Title: FAM21C (WASH complex subunit FAM21C) in Homo sapiens

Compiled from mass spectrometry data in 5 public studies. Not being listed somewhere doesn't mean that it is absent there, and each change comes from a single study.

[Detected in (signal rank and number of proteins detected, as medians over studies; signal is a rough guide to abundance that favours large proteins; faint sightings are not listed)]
- SQ20B cells — #1200 of 3200 (1 study)
- JSQ-3 cells — #1600 of 3300 (1 study)
- SCC61 cells — #1800 of 3300 (1 study)

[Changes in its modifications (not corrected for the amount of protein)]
- K402 acetylation (A0A0A0MR88): human HAP1 cells; MS-275 (3 µM, 24 h) vs untreated: 1.3× lower (n=3)
- K402 acetylation (A0A0A0MR88): human HAP1 cells; HDAC3 knockout with catalytically inactive HDAC3 vs wild type: 2.1× higher (n=3)
- S228 phosphorylation (J3KP36): human HCT116 cells; Salmonella infection (30 min) vs uninfected: 1.6× higher (n=3)
- S228 phosphorylation (J3KP36): human HCT116 cells; Salmonella infection for 2 h vs 30 min: 2.1× lower (n=3)
- S232 phosphorylation (J3KP36): human HCT116 cells; Salmonella infection (30 min) vs uninfected: 2.5× higher (n=3)
- S288 phosphorylation (E7ESD2): human MDA-MB-231 breast cancer cells; 500 nM HSND80 (4 h) vs DMSO: 2.6× lower (n=4)
- S498 phosphorylation (J3KP36): human skin-derived mast cells cultured from skin; SCF (30 min) vs untreated: 4× higher (n=3)
- S498 phosphorylation (J3KP36): human skin-derived mast cells cultured from foreskin tissue; SCF (30 min) vs untreated: 4× higher (n=3)
- S619 phosphorylation (E7ESD2): human MDA-MB-231 breast cancer cells; 500 nM HSND80 (24 h) vs DMSO: 2.1× higher (n=4)
- S728 phosphorylation (E7ESD2): human MDA-MB-231 breast cancer cells; 500 nM HSND80 (4 h) vs DMSO: 1.9× lower (n=4)
- T231 phosphorylation (J3KP36): human HCT116 cells; Salmonella infection (30 min) vs uninfected: 1.8× higher (n=3)
- T231 phosphorylation (J3KP36): human HCT116 cells; Salmonella infection for 2 h vs 30 min: 1.8× lower (n=3)
- T275 phosphorylation (J3KP36): human HCT116 cells; Salmonella infection (2 h) vs uninfected: 2.4× higher (n=3)
- T741 phosphorylation (J3KP36): human HCT116 cells; Salmonella infection (30 min) vs uninfected: 5.1× higher (n=3)
- T741 phosphorylation (J3KP36): human HCT116 cells; Salmonella infection (2 h) vs uninfected: 3.9× higher (n=3)